# Bos taurus FKBP5 – Peptidylprolyl isomerase

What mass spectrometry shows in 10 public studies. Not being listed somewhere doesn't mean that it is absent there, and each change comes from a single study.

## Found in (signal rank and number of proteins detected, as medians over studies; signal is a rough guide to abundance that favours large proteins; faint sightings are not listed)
* cumulus cells: rank 810 of 2100 (1 study)
* MDBK cells: rank 1000 of 3100 (1 study)
* MDBK cells (Bos taurus with Caprine alphaherpesvirus 1): rank 1100 of 3100 (1 study)
* kidney: rank 1500 of 5200 (1 study)
* corpus luteum: rank 870 of 1700 (1 study)
* peripheral blood lymphocytes: rank 960 of 1900 (1 study)
* anterior pituitary: rank 1400 of 3800 (1 study)
* testis: rank 2000 of 4400 (1 study)
* arcuate nucleus: rank 2300 of 4300 (1 study)
* myoblasts: rank 2600 of 4800 (1 study)
* rumen epithelium: rank 2100 of 3000 (1 study)

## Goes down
* corpus luteum of German Fleckvieh dairy cows; estrous cycle day 8-12 vs day 5-7: 3-fold (n=8)